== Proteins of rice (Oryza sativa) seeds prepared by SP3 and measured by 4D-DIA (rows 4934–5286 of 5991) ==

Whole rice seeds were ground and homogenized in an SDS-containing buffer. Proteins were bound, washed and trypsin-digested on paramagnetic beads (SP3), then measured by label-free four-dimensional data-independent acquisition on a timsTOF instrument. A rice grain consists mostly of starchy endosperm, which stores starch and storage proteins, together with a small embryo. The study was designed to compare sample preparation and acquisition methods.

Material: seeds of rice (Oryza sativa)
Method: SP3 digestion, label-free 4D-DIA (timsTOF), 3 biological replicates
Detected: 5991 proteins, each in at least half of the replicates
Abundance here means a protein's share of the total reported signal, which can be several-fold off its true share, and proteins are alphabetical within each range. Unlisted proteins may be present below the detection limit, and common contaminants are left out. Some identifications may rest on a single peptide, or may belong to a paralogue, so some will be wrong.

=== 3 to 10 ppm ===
ABC transporter G family member 44 (ABCG44); Acetyl-CoA carboxylase 1 (ACC1); Protein argonaute 1B (AGO1B); Aspartyl protease 25 (AP25); Probable L-ascorbate peroxidase 7, chloroplastic (APX7); B12D protein (B1029H08.20); Hydroxyproline-rich glycoprotein family protein-like (B1077E10.22); non-specific serine/threonine protein kinase (B1114B07.27-1).
Hydroxypyruvate reductase (B1370C05.18-1); Probable sodium/metabolite cotransporter BASS2, chloroplastic (BASS2); Beta-glucosidase 6 (BGLU6); Probable serine/threonine-protein kinase BSK3 (BSK3); Probable cinnamyl alcohol dehydrogenase 8C (CAD8C); Cyclin-dependent kinase A-1 (CDKA-1); CBL-interacting protein kinase 21 (CIPK21); Probable calcium-binding protein CML27 (CML27).
Tryptamine 5-hydroxylase (CYP71P1); Flavonoid 3'-monooxygenase CYP75B3 (CYP75B3); Flavonoid 3'-monooxygenase CYP75B4 (CYP75B4); Probable esterase D14L (D14L); 1-deoxy-D-xylulose 5-phosphate reductoisomerase, chloroplastic (DXR); ATP-dependent zinc metalloprotease FTSH 9, chloroplastic/mitochondrial (FTSH9); 14-3-3-like protein GF14-G (GF14G); Monothiol glutaredoxin-S4, mitochondrial (GRXS4).
Monothiol glutaredoxin-S6 (GRXS6); Probable glucuronosyltransferase GUT1 (GUT1); Histone H2B.7 (H2B.7/H2B.5/H2B.4/…); Plant intracellular Ras-group-related LRR protein 8 (IRL8); 4-diphosphocytidyl-2-C-methyl-D-erythritol kinase, chloroplastic (ISPE); 2-C-methyl-D-erythritol 2,4-cyclodiphosphate synthase, chloroplastic (ISPF); 4-hydroxy-3-methylbut-2-enyl diphosphate reductase, chloroplastic (ISPH); Os10g0524600 protein (LOC_Os10g38080).
Dirigent protein (LOC_Os11g07670); Expressed protein (LOC_Os11g14990); Diphthamide biosynthesis protein 2 (LOC_Os11g16430); Retrotransposon protein, putative, unclassified (LOC_Os12g15060); Target of rapamycin complex subunit LST8 (LST8); Mitogen-activated protein kinase 11 (MPK11); Magnesium transporter MRS2-B (MRS2-B); Sugar transport protein MST3 (MST3).
Methylthioribose kinase 1 (MTK1); Membrane-anchored ubiquitin-fold protein 4 (MUB4); Neutral/alkaline invertase 1, mitochondrial (NIN1); Neutral/alkaline invertase 3, chloroplastic (NIN3); Anaerobic nitrite reductase NSHB1 (NSHB1); Histone H1 (OJ1046_F10.127); Protein kinase domain-containing protein (OJ1111_B11.20); AP complex subunit sigma (OJ1123_G08.16).
tRNA (guanine-N(7)-)-methyltransferase non-catalytic subunit (OJ1124_H03.17); cDNA clone:002-111-H04, full insert sequence (OJ1150_E04.101); Sulfate transporter (OJ1178_D01.11-1); Uncharacterized protein (OJ1267_F10.41); Cytochrome P450 (OJ1349_D05.113); SNF2 domain/helicase domain-containing protein-like (OJ1399_H05.29); Forever young oxidoreductase (OJ1442_E05.18); Isoflavone reductase (Os01g0106300).
Aspartic proteinase nepenthesin I (Os01g0140100); non-specific serine/threonine protein kinase (Os01g0227200); Os01g0229200 protein (Os01g0229200); Os01g0267600 protein (Os01g0267600); Peroxidase (Os01g0270300); Os01g0511200 protein (Os01g0511200); Os01g0618900 protein (Os01g0618900); Os01g0621700 protein (Os01g0621700).
Phospholipase A1-II 3 (Os01g0651800); Os01g0682500 protein (Os01g0682500); Methionyl-tRNA formyltransferase, mitochondrial (Os01g0687500); Os01g0692600 protein (Os01g0692600); Elicitor inducible beta-1,3-glucanase NtEIG-E76 (Os01g0739700); Os01g0752700 protein (Os01g0752700); 1,3-beta-glucan synthase (Os01g0754200); Os01g0756600 protein (Os01g0756600).
Os01g0761300 protein (Os01g0761300); IFA-binding protein-like (Os01g0775200); Os01g0775600 protein (Os01g0775600); NAD(P)H dehydrogenase (quinone) (Os01g0784800); Os01g0794500 protein (Os01g0794500); Vacuolar protein-sorting-associated protein 36 (Os01g0813500); Non-specific lipid-transfer protein (Os01g0822900); UDP-glucuronate decarboxylase (Os01g0837300).
Os01g0838900 protein (Os01g0838900); Os01g0844800 protein (Os01g0844800); C2 domain-containing protein-like (Os01g0853800); glycine hydroxymethyltransferase (Os01g0874900); Os01g0899425 protein (Os01g0899425); Thioredoxin F, chloroplastic (Os01g0913000); Os02g0102400 protein (Os02g0102400); Os02g0125700 protein (Os02g0125700).
Os02g0177800 protein (Os02g0177800); Glycosyltransferase (Os02g0188000); Actin-related protein 2/3 complex subunit 3 (Os02g0235000); Os02g0235900 protein (Os02g0235900); signal peptidase I (Os02g0267000); Os02g0550700 protein (Os02g0550700); AIG1-like protein (Os02g0557100); Os02g0605600 protein (Os02g0605600).
Nucleolar protein 10 (Os02g0618250); Os02g0638400 protein (Os02g0638400); Anthocyanin biosynthetic gene regulator PAC1 (Os02g0682500); Os02g0699300 protein (Os02g0699300); NAD(P)-dependent cholesterol dehydrogenase (Os02g0715200); Os02g0722700 protein (Os02g0722700); H/ACA ribonucleoprotein complex subunit 2 (Os02g0728600); Glycosyltransferase (Os02g0755600).
Os02g0771200 protein (Os02g0771200); ATP-dependent transporter (Os02g0810300); Os02g0833400 protein (Os02g0833400); YTH domain-containing family protein (Os03g0158500); Os03g0191000 protein (Os03g0191000); Os03g0262100 protein (Os03g0262100); DEAD-box ATP-dependent RNA helicase 24 (Os03g0308500); Os03g0346900 protein (Os03g0346900).
Os03g0350300 protein (Os03g0350300); Methyltransferase (Os03g0379100); Os03g0390700 protein (Os03g0390700); Ferredoxin (Os03g0685000); Costars family protein (Os03g0690000); Germin-like protein 3-5 (Os03g0693900/Os03g0694000); Os03g0702700 protein (Os03g0702700); Os03g0704100 protein (Os03g0704100).
Os03g0775500 protein (Os03g0775500); dolichyl-phosphate beta-glucosyltransferase (Os03g0821800); Os04g0107200 protein (Os04g0107200); OSJNBa0095E20.4 protein (Os04g0136700); OSJNBb0026E15.11 protein (Os04g0196600); Os04g0223000 protein (Os04g0223000); Cysteine proteinase inhibitor 10 (Os04g0350100); OSJNBa0006B20.20 protein (Os04g0438500).
Os04g0445200 protein (Os04g0445200); Os04g0447700 protein (Os04g0447700); Gamma-tubulin complex component (Os04g0501700); Glycosyltransferase (Os04g0506000); DEAD-box ATP-dependent RNA helicase 13 (Os04g0510400); OSJNBa0019D11.5 protein (Os04g0520000); Checkpoint protein (Os04g0528400); Mannosyltransferase (Os04g0544900).
Os04g0628600 protein (Os04g0628600); Os04g0641400 protein (Os04g0641400); OSJNBb0059K02.7 protein (Os04g0649900); OSJNBa0015K02.14 protein (Os04g0660500); OSJNBa0087O24.10 protein (Os04g0665800); Probable carboxylesterase Os04g0669500 (Os04g0669500); Os05g0221400 protein (Os05g0221400); DNA replication licensing factor MCM6 (Os05g0235800).
Zinc finger BED domain-containing protein RICESLEEPER 1 (Os05g0239150); Os05g0273800 protein (Os05g0273800); Os05g0301600 protein (Os05g0301600); Os05g0315200 protein (Os05g0315200); Ras-related protein Rab-21 (Os05g0341600); Os05g0373300 protein (Os05g0373300); Os05g0401000 protein (Os05g0401000); Os05g0421300 protein (Os05g0421300).
Cytochrome P450 (Os05g0424300); Phytanoyl-CoA dioxygenase 2 (Os05g0473900); Aminotransferase (Os05g0475400); Os05g0508300 protein (Os05g0508300); Os05g0509700 protein (Os05g0509700); Large ribosomal subunit protein bL9c (Os05g0528900); 3-ketoacyl-CoA synthase (Os05g0568000); Os05g0581800 protein (Os05g0581800).
glycine--tRNA ligase (Os06g0103600); Os06g0145800 protein (Os06g0145800); Os06g0163300 protein (Os06g0163300); Glutathione peroxidase (Os06g0185900); Carboxypeptidase (Os06g0186400); Os06g0198500 protein (Os06g0198500); Os06g0219600 protein (Os06g0219600); Glutaredoxin-related-like protein (Os06g0224200).
Os06g0227200 protein (Os06g0227200); Os06g0300700 protein (Os06g0300700); Os06g0352200 protein (Os06g0352200); Lipase (Os06g0531900); Cinnamoyl-CoA reductase (Os06g0623600); Os06g0633800 protein (Os06g0633800); Os06g0649900 protein (Os06g0649900); Probable protein phosphatase 2C 58 (Os06g0651600).
ERD7 protein (Os06g0717100); Os07g0134500 protein (Os07g0134500); Ferredoxin--NADP reductase, embryo isozyme, chloroplastic (Os07g0147900); Lipid transfer protein-like (Os07g0198300); Os07g0556300 protein (Os07g0556300); Interferon-related protein (Os07g0588000); Os07g0621300 protein (Os07g0621300); 1-Cys peroxiredoxin B (Os07g0638400).
Os07g0681000 protein (Os07g0681000); Os08g0110700 protein (Os08g0110700); Pre-mRNA-splicing factor SLU7 (Os08g0127700); Os08g0141300 protein (Os08g0141300); Cullin 3B (Os08g0170900); Os08g0310100 protein (Os08g0310100); Os08g0313200 protein (Os08g0313200); Os08g0390200 protein (Os08g0390200).
Os08g0430600 protein (Os08g0430600); Os08g0447200 protein (Os08g0447200); Os08g0455800 protein (Os08g0455800); Probable protein phosphatase 2C 66 (Os08g0500300); chitinase (Os08g0522500); Os08g0528900 protein (Os08g0528900); Proteasome subunit beta (Os08g0529100); Os08g0533700 protein (Os08g0533700).
HAD superfamily protein involved in N-acetyl-glucosamine catabolism-like (Os08g0542600); Photosystem I reaction center subunit II, chloroplastic (Os08g0560900); malate dehydrogenase (NADP(+)) (Os08g0562100); Os08g0567000 protein (Os08g0567000); Os09g0270900 protein (Os09g0270900); Os09g0296900 protein (Os09g0296900); Peptidyl-prolyl cis-trans isomerase (Os09g0411700); Caffeoyl-CoA O-methyltransferase (Os09g0481400).
Os09g0482780 protein (Os09g0482780); Os09g0491788 protein (Os09g0491788); Os09g0494300 protein (Os09g0494300); C2 domain-containing protein-like (Os09g0516900); Small ribosomal subunit protein bTHXm (Os09g0528100); Phospholipase D (Os09g0543100); Cysteine--tRNA ligase CPS1 homolog, chloroplastic/mitochondrial (Os09g0556500); Peroxidase (Os10g0109300).
Os10g0135600 protein (Os10g0135600); Os10g0485000 protein (Os10g0485000); Os10g0492300 protein (Os10g0492300); Os10g0498700 protein (Os10g0498700); Os10g0509200 protein (Os10g0509200); Os10g0533200 protein (Os10g0533200); Os10g0548200 protein (Os10g0548200); Pyruvate kinase (Os10g0571200).
Ribosome assembly factor mrt4 (Os11g0105400); Pyruvate kinase (Os11g0216000); Os11g0270500 protein (Os11g0270500); Os11g0425600 protein (Os11g0425600); Os11g0528500 protein (Os11g0528500); Os11g0620100 protein (Os11g0620100); Os11g0658800 protein (Os11g0658800); Os12g0139500 protein (Os12g0139500).
Os12g0159000 protein (Os12g0159000); Os12g0169400 protein (Os12g0169400); Os12g0170800 protein (Os12g0170800); Os12g0177500 protein (Os12g0177500); Os12g0223300 protein (Os12g0223300); Zinc finger CCCH domain-containing protein 66 (Os12g0405100); Os12g0498400 protein (Os12g0498400); Os12g0563500 protein (Os12g0563500).
RNA helicase (OSJNBa0010K08.27); Poly(ADP-ribose) glycohydrolase (OSJNBa0032G11.11); Exoribonuclease (OSJNBa0032G11.15); Salt-inducible protein kinase (OSJNBa0035I03.36); Os10g0495000 protein (OSJNBa0041P03.3); OSJNBa0072D21.8 protein (OSJNBa0072D21.8); non-specific serine/threonine protein kinase (OSJNBa0093O08.1); Os03g0831100 protein (OSJNBb0027B08.11).
sterol 22-desaturase (OsJ_00852); ribonuclease Z (OsJ_00998); Uncharacterized protein (OsJ_01987); Pre-mRNA-processing protein 40A (OsJ_02081); C3HC-type domain-containing protein (OsJ_02535); Uncharacterized protein (OsJ_03938); Glycosyltransferase 61 catalytic domain-containing protein (OsJ_05289); BEACH domain-containing protein B (OsJ_05488).
Ultraviolet-B receptor UVR8 (OsJ_05757); Protein kinase domain-containing protein (OsJ_06037); RRM domain-containing protein (OsJ_06104); Uncharacterized protein (OsJ_06396); C2 domain-containing protein (OsJ_06690); Glycosyltransferase (OsJ_07254); Reverse transcriptase domain-containing protein (OsJ_07651); Uncharacterized protein (OsJ_07974).
Protein kinase domain-containing protein (OsJ_08189); Peptidase S49 domain-containing protein (OsJ_08238); Myosin2 (OsJ_08875); RmlD-like substrate binding domain-containing protein (OsJ_08956); C2 NT-type domain-containing protein (OsJ_09100); Uncharacterized protein (OsJ_09153); Hydroxymethylglutaryl-CoA synthase (OsJ_09191); Cytochrome P450 family protein, expressed (OsJ_09348).
FAE domain-containing protein (OsJ_09660); Phosphoinositide phospholipase C (OsJ_10440); NIF system FeS cluster assembly NifU C-terminal domain-containing protein (OsJ_10617); YTH domain-containing family protein (OsJ_10626); Ubiquitin-like domain-containing protein (OsJ_10951); Virilizer N-terminal domain-containing protein (OsJ_11427); Acyl carrier protein (OsJ_11628); RanBD1 domain-containing protein (OsJ_12021).
Calcineurin-binding protein cabin-1 (OsJ_12147); DNA-repair protein Xrcc1 N-terminal domain-containing protein (OsJ_13867); OSJNBa0011L07.8 protein (OsJ_15623); pyruvate decarboxylase (OsJ_18875); Exocyst subunit Exo70 family protein (OsJ_18895); DUF4408 domain-containing protein (OsJ_19388); Polygalacturonase (OsJ_19406); RING-type E3 ubiquitin transferase (OsJ_19506).
Uncharacterized protein (OsJ_19981); galactinol--sucrose galactosyltransferase (OsJ_20295); Large ribosomal subunit protein uL1c (OsJ_21625); Serine/threonine-protein phosphatase 2A 55 kDa regulatory subunit B (OsJ_21710); U3 small nucleolar RNA-associated protein 15 C-terminal domain-containing protein (OsJ_23587); Polygalacturonase (OsJ_23693); Endoplasmic reticulum transmembrane protein (OsJ_23885); Protein RFT1 homolog (OsJ_24277).
DAGKc domain-containing protein (OsJ_24746); 5-formyltetrahydrofolate cyclo-ligase (OsJ_24872); Uncharacterized protein (OsJ_24885); RRM domain-containing protein (OsJ_24918); WRKY domain-containing protein (OsJ_26705); Uncharacterized protein (OsJ_27311); 3-oxoacyl-[acyl-carrier-protein] synthase (OsJ_27364); Splicing factor subunit (OsJ_27497).
HMA domain-containing protein (OsJ_27728); Peroxin-5 (OsJ_27829); Uncharacterized protein (OsJ_28520); glucose-6-phosphate 1-epimerase (OsJ_28892); RRM domain-containing protein (OsJ_30528); Uncharacterized protein (OsJ_30757); Myosin heavy chain (OsJ_31135); F-box domain-containing protein (OsJ_31358).
NAB domain-containing protein (OsJ_31559); BTB domain-containing protein (OsJ_31648); RRM domain-containing protein (OsJ_31660); Methyltransferase (OsJ_31888); Monocopper oxidase-like protein SKU5 (OsJ_32106); Proline dehydrogenase (OsJ_32385); Haloacid dehalogenase-like hydrolase domain-containing protein Sgpp (OsJ_32524); Uncharacterized protein (OsJ_33660).
Phosphatidate cytidylyltransferase, mitochondrial (OsJ_34216); RNA cytidine acetyltransferase (OsJ_35372); Uncharacterized protein (OsJ_35468); MI domain-containing protein (OsJ_35744); MHD domain-containing protein (OsJ_36325); Uncharacterized protein (OsJ_36477); G-patch domain-containing protein (OsJ_36879); Ubiquitin carboxyl-terminal hydrolase (OsJ_36905).
UDP-glucose:glycoprotein glucosyltransferase (P0461B08.3); MSP1(Mitochondrial sorting of proteins) protein (P0470D12.132); Os07g0641600 protein (P0524G08.115); Translation machinery associated TMA7 (P0623A10.17-1); Glycine cleavage system H protein (P0637D03.44-1); Os02g0803400 protein (P0689B12.28-1); Polyamine oxidase 3 (PAO3); Polyprotein of EF-Ts, chloroplastic (PETs).
Aquaporin PIP 1-3 (PIP1-3); Protein arginine N-methyltransferase PRMT10 (PRMT10); Rubisco accumulation factor 1, chloroplastic (RAF1); Respiratory burst oxidase homolog protein B (RBOHB); Replication factor C subunit 4 (RFC4); Secretory carrier-associated membrane protein 3 (SCAMP3); Succinate dehydrogenase subunit 8A, mitochondrial (SDH8A); Protein SUPPRESSOR OF GENE SILENCING 3 homolog (SGS3).
Probable RNA-dependent RNA polymerase SHL2 (SHL2); SNW/SKI-interacting protein A (SKIPA); Signal peptide peptidase-like 4 (SPPL4); FACT complex subunit SSRP1-B (SSRP1-B); Sucrose transport protein SUT1 (SUT1); Transcription initiation factor IIB (TFIIB); Probable aquaporin TIP1-2 (TIP1-2); DNA topoisomerase 3-beta (TOP3B).
Mitochondrial outer membrane protein porin 6 (VDAC6).